**Dissolved metabolites captured by PPL solid-phase extraction from Puget Sound seawater at 8 m (reversed-phase, positive ion mode)**

Puget Sound water from 8 m was filtered through 0.2 µm, frozen, then acidified and extracted on a PPL cartridge. This styrene-divinylbenzene sorbent favours relatively hydrophobic and aromatic molecules. A targeted panel of known compounds was measured by reversed-phase liquid chromatography with positive-mode mass spectrometry.

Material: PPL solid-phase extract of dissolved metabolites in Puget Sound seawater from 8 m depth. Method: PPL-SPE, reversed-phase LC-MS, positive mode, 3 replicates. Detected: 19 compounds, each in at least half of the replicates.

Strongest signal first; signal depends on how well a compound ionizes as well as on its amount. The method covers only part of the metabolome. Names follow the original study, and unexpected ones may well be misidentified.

  Phenylalanine
  Tyrosine
  Vitamin B6
  Pyridoxamine
  CAR 2:0
  Sulfurol
  Kynurenine
  Nicotinic acid or Nicotinamide
  Domoic acid
  Tryptophan
  Pantothenic acid
  Methylthioadenosine
  Glutathione
  S-Adenosylhomocysteine
  CAR 3:0
  Decarboxylated S-adenosylmethionine
  Thiamine monophosphate
  Folic acid
  Xanthine

The aromatic amino acids phenylalanine and tyrosine dominate the signal, which fits the sorbent's affinity for aromatic rings. Much of the remainder consists of B-vitamin forms and relatives: vitamin B6 and pyridoxamine, niacin, pantothenic acid, thiamine monophosphate and folic acid. Domoic acid, a neurotoxin made by Pseudo-nitzschia diatoms that bloom recurrently in Puget Sound, is also detected.